## Whole-cell proteome of the coccolithophore Emiliania huxleyi, combined across diel time points and calcifying and non-calcifying cells (rows 1–358 of 1433)

Emiliania huxleyi is a globally abundant marine haptophyte alga that covers itself in calcite scales called coccoliths. Cultures were grown in artificial seawater under a 12-hour light / 12-hour dark cycle. Cells were collected at several times of day and from coccolith-forming (C-cell) and non-calcifying (N-cell) cultures, then lysed by sonication. Proteins from all these samples were measured together in a single multiplexed run, so this list reflects their combined content rather than any one condition.

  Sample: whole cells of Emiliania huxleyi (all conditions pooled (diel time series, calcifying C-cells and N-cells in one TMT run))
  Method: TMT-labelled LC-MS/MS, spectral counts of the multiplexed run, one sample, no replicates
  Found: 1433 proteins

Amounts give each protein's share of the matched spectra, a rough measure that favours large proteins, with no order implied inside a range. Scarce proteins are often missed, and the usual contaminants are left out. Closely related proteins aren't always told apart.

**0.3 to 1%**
gene_name	description
ACT-1	Actin/actin-like protein alternative
atpA	ATP synthase subunit alpha, chloroplastic
atpB	ATP synthase subunit beta, chloroplastic
ATPVA	H(+)-transporting two-sector ATPase
ATPVB	Vacuolar proton pump subunit B
clpC	Clp protease ATP binding subunit
dnaK	Chaperone protein dnaK
EHUX00137_LOCUS10795	Tr-type G domain-containing protein
EHUX00137_LOCUS14760	ABC transporter domain-containing protein
EHUX00137_LOCUS14817	Acetyl-CoA carboxylase
EHUX00137_LOCUS17370	pyruvate carboxylase
EHUX00137_LOCUS26788	Tr-type G domain-containing protein
EHUX00137_LOCUS28554	Tr-type G domain-containing protein
EHUX00137_LOCUS32201	ATP synthase subunit alpha
EHUX00137_LOCUS41615	Histidine kinase/HSP90-like ATPase domain-containing protein
EHUX00137_LOCUS42096	Acetyl-CoA carboxylase
EHUX00137_LOCUS45828	Adenosylhomocysteinase
EHUX00137_LOCUS9428	methionine adenosyltransferase
EMIHUDRAFT_365175	Phosphoglycerate kinase
EMIHUDRAFT_421124	Glyceraldehyde 3-phosphate dehydrogenase NAD(P) binding domain-containing protein
EMIHUDRAFT_432259	Geranylgeranyl diphosphate reductase, chloroplastic
EMIHUDRAFT_432636	Phosphoribulokinase, chloroplastic
EMIHUDRAFT_437166	ABC transporter domain-containing protein
EMIHUDRAFT_437959	Transketolase
EMIHUDRAFT_439359	Cell division cycle protein 48
EMIHUDRAFT_441734	Heat shock protein 70
EMIHUDRAFT_442092	Heat shock protein 70
PGK_1	Phosphoglycerate kinase
PSBO_2	Oxygen-evolving enhancer protein 1 of photosystem II
R1G4I0	Clathrin heavy chain linker core motif domain-containing protein
rbcL	Ribulose bisphosphate carboxylase large chain
Tic110	Tic110

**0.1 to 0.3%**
gene	protein_name
ACC-2	Acetyl-CoA carboxylase
ADF	Actin depolymerizing factor ADF/cofilin
AP2B1	Adaptor protein 2 beta subunit 1
ASS1	argininosuccinate synthase
ATPase	F-ATPase gamma subunit
atpD	ATP synthase subunit delta, chloroplastic
atpF	ATP synthase subunit b, chloroplastic
atpF2	ATP synthase subunit b', chloroplastic
cbbx	CbbX
chlI	Mg-protoporphyrin IX chelatase
CRT-1	Calreticulin
CYPB1	Peptidyl-prolyl cis-trans isomerase
DLD1	Dihydrolipoyl dehydrogenase
EHUX00137_LOCUS12267	Histidine kinase/HSP90-like ATPase domain-containing protein
EHUX00137_LOCUS12510	Alanine--tRNA ligase
EHUX00137_LOCUS13884	V-type proton ATPase subunit C
EHUX00137_LOCUS14471	40S ribosomal protein S9
EHUX00137_LOCUS14710	Aconitate hydratase B
EHUX00137_LOCUS14896	Photosystem II Psb31 protein domain-containing protein
EHUX00137_LOCUS15802	50S ribosomal protein L11, chloroplastic
EHUX00137_LOCUS16099	Glucose-6-phosphate isomerase
EHUX00137_LOCUS16583	Histone H2A
EHUX00137_LOCUS17614	Tryptophan synthase beta chain-like PALP domain-containing protein
EHUX00137_LOCUS18385	Uncharacterized protein
EHUX00137_LOCUS18979	Gfo/Idh/MocA-like oxidoreductase N-terminal domain-containing protein
EHUX00137_LOCUS18983	Gfo/Idh/MocA-like oxidoreductase N-terminal domain-containing protein
EHUX00137_LOCUS19325	dTDP-glucose 4,6-dehydratase
EHUX00137_LOCUS19680	Carbamoyl phosphate synthase arginine-specific large chain
EHUX00137_LOCUS19681	Uncharacterized protein
EHUX00137_LOCUS23940	GS catalytic domain-containing protein
EHUX00137_LOCUS25128	60S ribosomal protein L6
EHUX00137_LOCUS25655	enoyl-CoA hydratase
EHUX00137_LOCUS25978	Acyl-CoA dehydrogenase
EHUX00137_LOCUS26172	NAD(P) transhydrogenase, mitochondrial
EHUX00137_LOCUS27321	T-complex protein 1 subunit gamma
EHUX00137_LOCUS27535	Uncharacterized protein
EHUX00137_LOCUS27898	Glycerol-3-phosphate dehydrogenase
EHUX00137_LOCUS27917	Glycerol-3-phosphate dehydrogenase
EHUX00137_LOCUS27925	Glycerol-3-phosphate dehydrogenase
EHUX00137_LOCUS28050	Mitochondrial carrier protein
EHUX00137_LOCUS28371	Uncharacterized protein
EHUX00137_LOCUS29396	Small ribosomal subunit protein uS2
EHUX00137_LOCUS3052	60S ribosomal protein L13a
EHUX00137_LOCUS31863	methionine synthase
EHUX00137_LOCUS32440	14-3-3 domain-containing protein
EHUX00137_LOCUS33175	Enoyl reductase (ER) domain-containing protein
EHUX00137_LOCUS33277	peptidylprolyl isomerase
EHUX00137_LOCUS33520	RNA helicase
EHUX00137_LOCUS34306	TOG domain-containing protein
EHUX00137_LOCUS3456	UDP-glucose 6-dehydrogenase
EHUX00137_LOCUS34661	Amine oxidase
EHUX00137_LOCUS34872	40S ribosomal protein S4
EHUX00137_LOCUS35059	Large ribosomal subunit protein uL4 C-terminal domain-containing protein
EHUX00137_LOCUS35441	Uncharacterized protein
EHUX00137_LOCUS35513	Uncharacterized protein
EHUX00137_LOCUS36808	Uncharacterized protein
EHUX00137_LOCUS36847	Heat shock protein 70
EHUX00137_LOCUS38351	RNA helicase
EHUX00137_LOCUS38359	Photosystem II 12 kDa extrinsic protein
EHUX00137_LOCUS38871	Adenylyl-sulfate kinase
EHUX00137_LOCUS39463	ferredoxin--NADP(+) reductase
EHUX00137_LOCUS41122	Uncharacterized protein
EHUX00137_LOCUS41674	Assimilatory sulfite reductase (ferredoxin)
EHUX00137_LOCUS42433	glutamate-1-semialdehyde 2,1-aminomutase
EHUX00137_LOCUS42486	Uncharacterized protein
EHUX00137_LOCUS43148	ADP-ribosylation factor
EHUX00137_LOCUS43421	fructose-bisphosphate aldolase
EHUX00137_LOCUS44267	Receptor of activated protein kinase C
EHUX00137_LOCUS44327	Obg-like ATPase homolog
EHUX00137_LOCUS45233	Uncharacterized protein
EHUX00137_LOCUS45757	V-type proton ATPase subunit E
EHUX00137_LOCUS45838	Acetohydroxy-acid reductoisomerase
EHUX00137_LOCUS46389	Pyruvate kinase
EHUX00137_LOCUS46395	Pyruvate dehydrogenase E1, alpha subunit
EHUX00137_LOCUS46396	D-3-phosphoglycerate dehydrogenase
EHUX00137_LOCUS46485	Cysteine synthase
EHUX00137_LOCUS47406	Glutathione peroxidase
EHUX00137_LOCUS47667	Uncharacterized protein
EHUX00137_LOCUS48566	Uncharacterized protein
EHUX00137_LOCUS5099	V-type proton ATPase subunit
EHUX00137_LOCUS6474	Electron transfer flavoprotein alpha/beta-subunit N-terminal domain-containing protein
EHUX00137_LOCUS7302	Glycine cleavage system P protein
EHUX00137_LOCUS7783	Uncharacterized protein
EHUX00137_LOCUS8543	Rab GDP dissociation inhibitor
EHUX00137_LOCUS896	Cytochrome c peroxidase, mitochondrial
EHUX00137_LOCUS9078	phosphoserine transaminase
EHUX00137_LOCUS9586	Diaminopimelate decarboxylase
EMIHUDRAFT_108043	Histone H4
EMIHUDRAFT_111026	C2 domain-containing protein
EMIHUDRAFT_114964	Histone H2B
EMIHUDRAFT_225692	glutamate synthase (ferredoxin)
EMIHUDRAFT_237243	Uncharacterized protein
EMIHUDRAFT_239514	Nucleoside-diphosphate kinase
EMIHUDRAFT_309350	magnesium chelatase
EMIHUDRAFT_349824	CRAL-TRIO domain-containing protein
EMIHUDRAFT_351398	ribose-5-phosphate isomerase
EMIHUDRAFT_352634	F-ATPase gamma subunit
EMIHUDRAFT_360281	Long-chain specific acyl-CoA dehydrogenase
EMIHUDRAFT_361018	FAS1 domain-containing protein
EMIHUDRAFT_363433	SPFH domain-containing protein
EMIHUDRAFT_369290	Peptidyl-prolyl cis-trans isomerase
EMIHUDRAFT_413815	Flavin-containing monooxygenase
EMIHUDRAFT_413872	RNA helicase
EMIHUDRAFT_415031	Uncharacterized protein
EMIHUDRAFT_415280	40S ribosomal protein S3
EMIHUDRAFT_415495	sulfate adenylyltransferase
EMIHUDRAFT_415539	aspartate--tRNA ligase
EMIHUDRAFT_416424	Tubulin alpha chain
EMIHUDRAFT_416950	ATP-dependent metalloprotease FtsH
EMIHUDRAFT_417468	Gelsolin with villin headpeace
EMIHUDRAFT_419514	CobW C-terminal domain-containing protein
EMIHUDRAFT_420555	magnesium chelatase
EMIHUDRAFT_420746	phosphopyruvate hydratase
EMIHUDRAFT_421023	DNA damage-binding protein 1
EMIHUDRAFT_421356	Cell division cycle protein 48
EMIHUDRAFT_422016	Uncharacterized protein
EMIHUDRAFT_423968	hydroxymethylbilane synthase
EMIHUDRAFT_424199	Bifunctional phosphoribosylaminoimidazolecarboxamide formyltransferase
EMIHUDRAFT_425813	Photosynthesis system II assembly factor Ycf48/Hcf136-like domain-containing protein
EMIHUDRAFT_426056	pyridoxal 5'-phosphate synthase (glutamine hydrolyzing)
EMIHUDRAFT_427526	Tryptophan synthase
EMIHUDRAFT_427625	ATP-dependent metalloprotease FtsH
EMIHUDRAFT_428226	Peptidase M16
EMIHUDRAFT_432789	Rieske domain-containing protein
EMIHUDRAFT_433254	60S ribosomal protein L7
EMIHUDRAFT_433495	ADP/ATP translocase
EMIHUDRAFT_433725	Serine hydroxymethyltransferase
EMIHUDRAFT_434127	Adenosine kinase
EMIHUDRAFT_434382	CSD domain-containing protein
EMIHUDRAFT_434648	Large ribosomal subunit protein uL18 C-terminal eukaryotes domain-containing protein
EMIHUDRAFT_436533	Succinate--CoA ligase
EMIHUDRAFT_436544	S1 motif domain-containing protein
EMIHUDRAFT_436550	fructose-bisphosphate aldolase
EMIHUDRAFT_436615	Ubiquitin
EMIHUDRAFT_437063	Mitochondrial carrier protein
EMIHUDRAFT_437557	Uncharacterized protein
EMIHUDRAFT_437840	Putative methylenetetrahydrofolate reductase
EMIHUDRAFT_438770	3-oxoacyl-[acyl-carrier-protein] reductase
EMIHUDRAFT_439215	Pyruvate kinase
EMIHUDRAFT_439740	H(+)-exporting diphosphatase
EMIHUDRAFT_439791	Elongation factor Ts, mitochondrial
EMIHUDRAFT_440242	Putative 3-hydroxyacyl-CoA dehydrogenase
EMIHUDRAFT_440685	Major facilitator superfamily (MFS) profile domain-containing protein
EMIHUDRAFT_440893	Uncharacterized protein
EMIHUDRAFT_441818	Large ribosomal subunit protein uL4c
EMIHUDRAFT_442353	4-hydroxy-3-methylbut-2-en-1-yl diphosphate synthase (ferredoxin), chloroplastic
EMIHUDRAFT_443003	Cullin family profile domain-containing protein
EMIHUDRAFT_443720	SnoaL-like domain-containing protein
EMIHUDRAFT_444171	Adenylate kinase
EMIHUDRAFT_444491	Uncharacterized protein
EMIHUDRAFT_444671	Uncharacterized protein
EMIHUDRAFT_444990	Uncharacterized protein
EMIHUDRAFT_446237	Small ribosomal subunit protein uS7 domain-containing protein
EMIHUDRAFT_446527	Triosephosphate isomerase
EMIHUDRAFT_447013	Light harvesting protein
EMIHUDRAFT_447695	Uncharacterized protein
EMIHUDRAFT_448597	Malate dehydrogenase
EMIHUDRAFT_449776	Histidine kinase/HSP90-like ATPase domain-containing protein
EMIHUDRAFT_449789	Heat shock protein 70
EMIHUDRAFT_449865	WW domain-containing protein
EMIHUDRAFT_450657	Uncharacterized protein
EMIHUDRAFT_451133	Acetyl-coenzyme A synthetase
EMIHUDRAFT_452958	Tudor domain-containing protein
EMIHUDRAFT_455078	Uncharacterized protein
EMIHUDRAFT_455448	Mitochondrial carrier protein
EMIHUDRAFT_455478	CCT-beta
EMIHUDRAFT_455983	Glutamine amidotransferase type-2 domain-containing protein
EMIHUDRAFT_456254	60S acidic ribosomal protein P0
EMIHUDRAFT_456646	Aminotransferase class I/classII large domain-containing protein
EMIHUDRAFT_457790	Uncharacterized protein
EMIHUDRAFT_458081	Uncharacterized protein
EMIHUDRAFT_459357	AMP-dependent synthetase/ligase domain-containing protein
EMIHUDRAFT_459873	Heat shock protein 60
EMIHUDRAFT_461104	Uncharacterized protein
EMIHUDRAFT_462265	leucine--tRNA ligase
EMIHUDRAFT_462358	Uncharacterized protein
EMIHUDRAFT_462385	Enoyl-ACP reductase
EMIHUDRAFT_464026	26S proteasome non-ATPase regulatory subunit 2 homolog
EMIHUDRAFT_465926	phosphopyruvate hydratase
EMIHUDRAFT_467883	Citrate synthase
EMIHUDRAFT_467973	E1 ubiquitin-activating enzyme
EMIHUDRAFT_468866	AAA+ ATPase domain-containing protein
EMIHUDRAFT_54552	Fe/B12 periplasmic-binding domain-containing protein
EMIHUDRAFT_62772	Malonyl-CoA:ACP transacylase []
ENO1	phosphopyruvate hydratase
groEL	Chaperonin GroEL, chloroplastic
ICL1	Isocitrate lyase
IDH1	Isocitrate dehydrogenase, NADP-dependent
Lhcf10_2	Light harvesting protein
Lhcf15_1	Light harvesting protein
Lhcf21_1	Light harvesting protein
Lhcf24	Light harvesting protein
Lhcf33	Light harvesting protein
Lhcf37	Light harvesting protein
Lhcf59	Light harvesting protein
Lhcf75	Light harvesting protein
PABP1	Polyadenylate-binding protein
PAPR	3'-phosphoadenosine 5'-phosphosulfate reductase
petA	Cytochrome f
PKS7	Polyketide synthase
psaA	Photosystem I P700 chlorophyll a apoprotein A1
psaB	Photosystem I P700 chlorophyll a apoprotein A2
psaD	Photosystem I reaction center subunit II
psbB	Photosystem II CP47 reaction center protein
psbC	Photosystem II CP43 reaction center protein
psbD	Photosystem II D2 protein
psbV	Photosystem II extrinsic protein V
Q0ZB86	Delta-carbonic anhydrase
R1CP00	Light harvesting protein
R1EB10	14-3-3 domain-containing protein
R1F548	Pyruvate dehydrogenase E1 component subunit beta
R1FP87	PCI domain-containing protein
Rab11-1	Ras-related protein
rbcS	Multifunctional fusion protein
rpl3	Large ribosomal subunit protein uL3c
rpl5	Large ribosomal subunit protein uL5c
rpl6	Large ribosomal subunit protein uL6c
SEP2	Protein disulfide-isomerase-like protein EhSep2
TIM	Triosephosphate isomerase
TUBB1	Tubulin beta chain
tufA	Elongation factor Tu, chloroplastic

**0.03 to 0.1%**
symbol	protein_name
A0A7S3SP03	Phosphoribosylformylglycinamidine cyclo-ligase
A0A7S3WZ23	ferredoxin--NADP(+) reductase
AP1G-2	AP-1 complex subunit gamma
COPA1-1	Coatomer subunit alpha
DLD2	Putative Lipoamide dehydrogenase 1
EHUX00137_LOCUS1066	Uncharacterized protein
EHUX00137_LOCUS11284	MPN domain-containing protein
EHUX00137_LOCUS11883	ABC1 atypical kinase-like domain-containing protein
EHUX00137_LOCUS13862	Uncharacterized protein
EHUX00137_LOCUS18511	Uncharacterized protein
EHUX00137_LOCUS19323	UDP-glucuronate decarboxylase
EHUX00137_LOCUS20323	protochlorophyllide reductase
EHUX00137_LOCUS20619	Probable enoyl-CoA hydratase, mitochondrial
EHUX00137_LOCUS23040	ATP synthase subunit d, mitochondrial
EHUX00137_LOCUS25428	Small ribosomal subunit protein uS10 domain-containing protein
EHUX00137_LOCUS26167	Translation initiation factor IF-2, chloroplastic
EHUX00137_LOCUS30317	leucine--tRNA ligase
EHUX00137_LOCUS30397	Ribosome recycling factor domain-containing protein
EHUX00137_LOCUS30703	V-type proton ATPase subunit G
EHUX00137_LOCUS3172	Uncharacterized protein
EHUX00137_LOCUS32190	Malate dehydrogenase
EHUX00137_LOCUS33133	40S ribosomal protein S19
EHUX00137_LOCUS34683	Uncharacterized protein
EHUX00137_LOCUS35410	Threonine synthase N-terminal domain-containing protein
EHUX00137_LOCUS35417	Peptidase M24 domain-containing protein
EHUX00137_LOCUS35796	V-type proton ATPase subunit F
EHUX00137_LOCUS37550	GMP synthase (glutamine-hydrolyzing)
EHUX00137_LOCUS3954	40S ribosomal protein S12
EHUX00137_LOCUS41616	Large ribosomal subunit protein uL6 alpha-beta domain-containing protein
EHUX00137_LOCUS42243	NAD(P)-binding domain-containing protein
EHUX00137_LOCUS42481	Cytochrome P450
EHUX00137_LOCUS43050	RmlD-like substrate binding domain-containing protein
EHUX00137_LOCUS43358	proline--tRNA ligase
EHUX00137_LOCUS46383	GH16 domain-containing protein
EHUX00137_LOCUS4690	Ornithine cyclodeaminase
EHUX00137_LOCUS46952	phenylalanine--tRNA ligase
EHUX00137_LOCUS47039	Mitochondrial carrier protein
EHUX00137_LOCUS47350	Zeta-carotene desaturase, chloroplastic/chromoplastic
EHUX00137_LOCUS5321	ubiquitinyl hydrolase 1
EHUX00137_LOCUS5775	Proteasome subunit alpha type
EHUX00137_LOCUS6395	Ribonucleoside-diphosphate reductase
EHUX00137_LOCUS8369	Amine oxidase domain-containing protein
EHUX00137_LOCUS9085	phosphoserine transaminase
EHUX00137_LOCUS9424	plastoquinol--plastocyanin reductase
EHUX00137_LOCUS9665	ABC transporter domain-containing protein
EHUX00137_LOCUS9928	40S ribosomal protein S14
EMIHUDRAFT_106019	Uncharacterized protein
EMIHUDRAFT_113427	Solute-binding protein family 5 domain-containing protein
EMIHUDRAFT_311681	Heat shock protein 70
EMIHUDRAFT_349815	Aldehyde dehydrogenase
EMIHUDRAFT_351077	Ribosomal protein L3
EMIHUDRAFT_413744	Ribosomal protein
EMIHUDRAFT_415245	Importin N-terminal domain-containing protein
EMIHUDRAFT_421500	serine--tRNA ligase
EMIHUDRAFT_423306	PsbP C-terminal domain-containing protein
EMIHUDRAFT_426881	UTP--glucose-1-phosphate uridylyltransferase
EMIHUDRAFT_429394	30S ribosomal protein S15
EMIHUDRAFT_432160	Uncharacterized protein
EMIHUDRAFT_432606	Succinate-semialdehyde dehydrogenase
EMIHUDRAFT_433378	T-complex protein 1 subunit zeta
EMIHUDRAFT_435466	2-dehydro-3-deoxyphosphogluconate aldolase
EMIHUDRAFT_438587	40S ribosomal protein S18
EMIHUDRAFT_440955	peptidylprolyl isomerase
EMIHUDRAFT_441629	Electron transfer flavoprotein subunit alpha
EMIHUDRAFT_441720	Choline dehydrogenase
EMIHUDRAFT_443369	Mitochondrial processing peptidase
EMIHUDRAFT_443529	50S ribosomal protein L10
EMIHUDRAFT_444500	AAA+ ATPase domain-containing protein
EMIHUDRAFT_446942	Mitochondrial processing peptidase
EMIHUDRAFT_448590	Small ribosomal subunit protein uS17
EMIHUDRAFT_454260	Pseudouridine synthase RsuA/RluA-like domain-containing protein
EMIHUDRAFT_454835	glycine--tRNA ligase
EMIHUDRAFT_456269	ATP synthase O subunit mitochondrial
EMIHUDRAFT_460492	Uncharacterized protein
EMIHUDRAFT_461250	Cell division cycle protein 48
EMIHUDRAFT_464972	Uncharacterized protein
EMIHUDRAFT_468608	Ribosomal protein
EMIHUDRAFT_470246	Heat shock protein 70
EMIHUDRAFT_51239	H(+)-exporting diphosphatase
EMIHUDRAFT_63063	Prohibitin
EMIHUDRAFT_64203	valine--tRNA ligase
EMIHUDRAFT_69198	S1 motif domain-containing protein
EMIHUDRAFT_78418	Core Histone H2A/H2B/H3 domain-containing protein
EMIHUDRAFT_97208	Apple domain-containing protein
Lhcf14	Light harvesting protein
Lhcf27	Light harvesting protein
Lhcf46_1	Light harvesting protein
NEUB	N-acetylneuraminic acid synthase
PGMI1	phosphoglycerate mutase (2,3-diphosphoglycerate-independent)
psbA	Photosystem II protein D1
R1C2L5	Ribosomal eL28/Mak16 domain-containing protein
R1ELQ2	Calmodulin
R1FDV2	40S ribosomal protein S8
R1FQT6	Peptidase C14 caspase domain-containing protein
Rab1a-1	Rab family GTPase
Rab1b-1	Ras-related protein
RPE2	Ribulose-phosphate 3-epimerase
RPL13	60S ribosomal protein L13
rpl19	Ribosomal protein L19
rps2	Small ribosomal subunit protein uS2c
rps3	Small ribosomal subunit protein uS3c
rps4	Small ribosomal subunit protein uS4c
rps7	Small ribosomal subunit protein uS7c
secA	Protein translocase subunit SecA
SOD2A	superoxide dismutase

Photosynthesis and carbon fixation are prominent near the top: chloroplast ATP synthase subunits, the large and small subunits of RuBisCO, phosphoribulokinase, transketolase, photosystem II proteins (CP47 and the oxygen-evolving enhancer) and a light-harvesting protein. Chaperones (HSP70, HSP90-like, HSP60, DnaK, ClpC) and enzymes of methionine and one-carbon metabolism (adenosylhomocysteinase, methionine adenosyltransferase, methionine synthase) also rank highly. An acetyl-CoA carboxylase entry, which initiates fatty acid synthesis, leads the list, and a second ranks sixth. Values are each protein's share of the spectra in the pooled run, not absolute amounts.